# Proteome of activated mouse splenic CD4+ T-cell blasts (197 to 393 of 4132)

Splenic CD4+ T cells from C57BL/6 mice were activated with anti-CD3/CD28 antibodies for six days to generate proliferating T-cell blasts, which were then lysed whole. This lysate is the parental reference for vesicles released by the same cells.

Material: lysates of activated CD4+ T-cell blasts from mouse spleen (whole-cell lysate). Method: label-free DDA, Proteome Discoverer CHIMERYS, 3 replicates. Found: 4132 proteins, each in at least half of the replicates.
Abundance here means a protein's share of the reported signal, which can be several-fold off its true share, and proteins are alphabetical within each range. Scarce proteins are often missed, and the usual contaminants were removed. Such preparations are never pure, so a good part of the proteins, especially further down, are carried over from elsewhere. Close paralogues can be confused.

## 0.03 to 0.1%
Abce1: annotated in: cytoplasm and mitochondrion; Acly: annotated in: cytoplasm and cytosol; Actr2: annotated in: cytoplasm and cytoskeleton; Adss2: annotated in: cytoplasm and mitochondrion; Akr1b1: annotated in: cytoplasm; Aldh18a1: annotated in: mitochondrion; Anp32b: annotated in: nucleus; Anxa5; Arf1: annotated in: Golgi and synapse; Arhgef1: annotated in: cytoplasm and membrane; Arpc1b: annotated in: cytoplasm and cytoskeleton; Arpc3: annotated in: cytoplasm and cytoskeleton.
Arpc4: annotated in: cytoplasm and cytoskeleton; Bzw1; Cand1: annotated in: cytoplasm and nucleus; Capza1: annotated in: cytoplasm and cytoskeleton; Capza2; Capzb: annotated in: cytoplasm and cytoskeleton; Cbx3: annotated in: nucleus; Cd5: annotated in: cell membrane; Cdc42: annotated in: cell membrane and midbody; Cep170: annotated in: cytoplasm and cytoskeleton; Chd4: annotated in: nucleus and cytoplasm; Cndp2: annotated in: cytoplasm.
Copa: annotated in: cytoplasm and Golgi; Cotl1: annotated in: cytoplasm and cytoskeleton; Cox5b: annotated in: mitochondrion; Cs: annotated in: mitochondrion; Cyrib: annotated in: membrane and mitochondrion; Ddb1: annotated in: cytoplasm and nucleus; Ddx1: annotated in: nucleus and cytoplasm; Dek: annotated in: nucleus; Dhx15: annotated in: nucleus and nucleolus; Dock2: annotated in: endomembrane system and cytoplasm; Dync1h1: annotated in: cytoplasm and cytoskeleton; Eftud2: annotated in: nucleus.
Eif2s1: annotated in: cytoplasm and stress granule; Eif2s3x: annotated in: cytoplasm and cytosol; Eif3b: annotated in: cytoplasm and stress granule; Eif3c: annotated in: cytoplasm; Eif3e: annotated in: cytoplasm and nucleus; Eif3l: annotated in: cytoplasm; Eif4a3: annotated in: nucleus and cytoplasm; Eif4g1: annotated in: cytoplasm and nucleus; Elavl1: annotated in: cytoplasm and nucleus; Eprs1: annotated in: cytoplasm and cytosol; Ezr: annotated in: apical cell membrane and cell projection; Fdps: annotated in: cytoplasm.
Fermt3: annotated in: cell projection and podosome; Fkbp4: annotated in: cytoplasm and cytosol; G3bp1: annotated in: cytoplasm and cytosol; Ganab: annotated in: endoplasmic reticulum and Golgi; Gars1: annotated in: cytoplasm and mitochondrion; Gart; Glud1: annotated in: mitochondrion and endoplasmic reticulum; Gnai2: annotated in: cytoplasm and cytoskeleton; Gvin1: annotated in: cytoplasm and cytosol; H1-1: annotated in: nucleus and chromosome; H1-3: annotated in: nucleus and chromosome; H2-D1: annotated in: membrane.
H2-K1: annotated in: membrane; H2ax: annotated in: nucleus and chromosome; Hk1: annotated in: mitochondrion and cytoplasm; Hnrnpa0: annotated in: nucleus; Hnrnpab: annotated in: nucleus and cytoplasm; Hnrnpul2: annotated in: nucleus; Hprt1: annotated in: cytoplasm; Iars1: annotated in: cytoplasm and cytosol; Igf2bp3: annotated in: nucleus and cytoplasm; Ipo5: annotated in: cytoplasm and nucleus; Itgb2: annotated in: cell membrane and membrane raft; Kars1: annotated in: cytoplasm and cytosol.
Khsrp: annotated in: nucleus and cytoplasm; Kpnb1: annotated in: cytoplasm and nucleus; Lbr: annotated in: nucleus and cytoplasm; Lrpprc: annotated in: mitochondrion and nucleus; Lta4h: annotated in: cytoplasm; Mat2a; Mcm4: annotated in: nucleus and chromosome; Mdh1: annotated in: cytoplasm and cytosol; Mov10: annotated in: cytoplasm and p-body; Mthfd1: annotated in: cytoplasm; Mthfd1l: annotated in: mitochondrion; Myo1g: annotated in: cell membrane and cell projection.
Naca: annotated in: cytoplasm and nucleus; Nap1l1: annotated in: nucleus and cytoplasm; Nars1: annotated in: cytoplasm; Nasp: annotated in: cytoplasm and nucleus; Ndufs3: annotated in: mitochondrion; Nono: annotated in: nucleus and nucleolus; Nop56: annotated in: nucleus and nucleolus; Nop58: annotated in: nucleus and nucleolus; Nub1: annotated in: nucleus; Numa1: annotated in: nucleus and nucleoplasm; Paics; Park7: annotated in: cell membrane and cytoplasm.
Pcbp1: annotated in: nucleus and cytoplasm; Pcbp2: annotated in: nucleus and cytoplasm; Pdcd6ip: annotated in: cytoplasm and cytosol; Pdia4: annotated in: endoplasmic reticulum and melanosome; Pfkp: annotated in: cytoplasm; Pgd: annotated in: cytoplasm; Phb1: annotated in: mitochondrion and nucleus; Phb2: annotated in: mitochondrion and cytoplasm; Ppib: annotated in: endoplasmic reticulum and melanosome; Ppp1cc: annotated in: cytoplasm and nucleus; Ppp2r1a: annotated in: cytoplasm and nucleus; Prdx6: annotated in: cytoplasm and lysosome.
Prmt1: annotated in: nucleus and nucleoplasm; Prpf8: annotated in: nucleus; Psat1; Psma1: annotated in: cytoplasm and nucleus; Psma3: annotated in: cytoplasm and nucleus; Psma5: annotated in: cytoplasm and nucleus; Psma6: annotated in: cytoplasm and nucleus; Psma7: annotated in: cytoplasm and nucleus; Psmd1; Psmd11; Psmd13; Psmd2.
Psmd3; Psmd6; Psme1; Ptpn6: annotated in: cytoplasm and nucleus; Rab10: annotated in: cytoplasmic vesicle membrane and Golgi; Rac2: annotated in: cytoplasm and membrane; Raly: annotated in: nucleus; Rars1: annotated in: cytoplasm and cytosol; Rbbp7: annotated in: nucleus; Rbmxl1: annotated in: nucleus; Rcc2: annotated in: nucleus and nucleolus; Rpl15: annotated in: cytoplasm.
Rpl19: annotated in: cytoplasm; Rpl21: annotated in: cytoplasm and cytosol; Rpl22: annotated in: cytoplasm; Rpl23: annotated in: cytoplasm; Rpl24: annotated in: cytoplasm; Rpl27a: annotated in: cytoplasm; Rpl28: annotated in: cytoplasm; Rpl30: annotated in: cytoplasm; Rpl31: annotated in: cytoplasm; Rpl34: annotated in: cytoplasm and cytosol; Rpl35a: annotated in: cytoplasm; Rplp2.
Rpn1: annotated in: endoplasmic reticulum; Rpn2: annotated in: endoplasmic reticulum; Rps12: annotated in: nucleus and nucleolus; Rps14: annotated in: cytoplasm and nucleus; Rps15a: annotated in: cytoplasm and nucleus; Rps20: annotated in: cytoplasm; Rps23: annotated in: cytoplasm and cytosol; Rps25: annotated in: cytoplasm; Rsl1d1: annotated in: nucleus and nucleolus; Ruvbl2: annotated in: nucleus and nucleoplasm; Sae1: annotated in: nucleus; Satb1: annotated in: nucleus and pml body.
Sdha: annotated in: mitochondrion; Septin7: annotated in: cytoplasm and chromosome; Septin9: annotated in: cytoplasm and cytoskeleton; Serbp1: annotated in: cytoplasm and nucleus; Sf3b1: annotated in: nucleus; Sf3b3: annotated in: nucleus; Slc25a3: annotated in: mitochondrion; Smarca5: annotated in: nucleus and chromosome; Smc2: annotated in: nucleus and cytoplasm; Smc4: annotated in: nucleus and cytoplasm; Snrpb: annotated in: cytoplasm and cytosol; Snrpd2: annotated in: cytoplasm and cytosol.
Sod1: annotated in: cytoplasm and nucleus; Sptan1: annotated in: cytoplasm and cytoskeleton; Sptbn1: annotated in: cytoplasm and cytoskeleton; Srm; Srsf1: annotated in: cytoplasm and nucleus; Srsf7: annotated in: nucleus and cytoplasm; Ssb: annotated in: nucleus; Ssrp1: annotated in: nucleus and chromosome; Sub1: annotated in: nucleus; Supt16h: annotated in: nucleus and chromosome; Tagln2; Taldo1: annotated in: nucleus and cytoplasm.
Tardbp: annotated in: nucleus and cytoplasm; Tfrc: annotated in: cell membrane and melanosome; Thrap3: annotated in: nucleus and nucleoplasm; Thy1: annotated in: cell membrane; Tmpo: annotated in: nucleus and chromosome; Tpp2: annotated in: cytoplasm and nucleus; Trim28: annotated in: nucleus; Tuba4a: annotated in: cytoplasm and cytoskeleton; Tubb4b: annotated in: cytoplasm and cytoskeleton; Txn: annotated in: nucleus and cytoplasm; Ube2n: annotated in: nucleus and cytoplasm; Vdac1: annotated in: mitochondrion and cell membrane.
Vdac2: annotated in: mitochondrion and membrane; Wdr1: annotated in: cytoplasm and cytoskeleton; Xpo1: annotated in: cytoplasm and nucleus; Ywhab: annotated in: cytoplasm and melanosome; Ywhah: annotated in: cytoplasm.